== Oryza sativa bip108 (60S ribosomal protein L22-2, putative, expressed) [Q762A6] ==

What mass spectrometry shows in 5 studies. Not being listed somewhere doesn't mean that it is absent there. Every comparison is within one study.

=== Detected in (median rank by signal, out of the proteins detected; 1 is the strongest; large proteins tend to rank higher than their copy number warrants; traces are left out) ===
• shoot; #290 of 4300 (1 study)
• shoot (Oryza sativa with Rhizoctonia solani); #320 of 4300 (1 study)
• seedling; #460 of 4200 (1 study)
• leaf; #620 of 6200 (3 studies, 510 to 4300)

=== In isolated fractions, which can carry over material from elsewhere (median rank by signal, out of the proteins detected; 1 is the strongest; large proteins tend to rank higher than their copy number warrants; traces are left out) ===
• shoot, extracellular vesicles; #100 of 3900 (1 study)
• shoot, extracellular vesicles (Oryza sativa with Rhizoctonia solani); #190 of 3300 (1 study)